## RabGGTa, Geranylgeranyl transferase type-2 subunit alpha, Drosophila melanogaster

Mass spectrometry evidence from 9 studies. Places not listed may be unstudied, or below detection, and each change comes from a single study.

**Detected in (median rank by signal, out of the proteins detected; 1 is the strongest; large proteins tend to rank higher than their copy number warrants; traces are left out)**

S2R+ cells	#1300 of 4200 (1 study)
prepupa	#2800 of 6900 (1 study)
testis	#3000 of 5700 (1 study)
head	#3500 of 5800 (2 studies, 2700 to 4200)

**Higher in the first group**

fat body of third instar Drosophila melanogaster larvae | POLγ exonuclease-deficient mtDNA mutator vs tamas wild-type control | 1.8× (n=4)
dissected guts of adult female Drosophila melanogaster | P. entomophila infection (16 h) vs uninfected | 1.8× (n=5)
midguts of w1118 Drosophila melanogaster animals | 0 h RPF vs -4 h RPF | 1.5× (n=4)

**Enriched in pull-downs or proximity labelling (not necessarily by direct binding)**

oligo-dT polyA+ RNA pull-downs from Drosophila S2 cells | formaldehyde crosslinked vs non-crosslinked | quantified only in FA (n=3)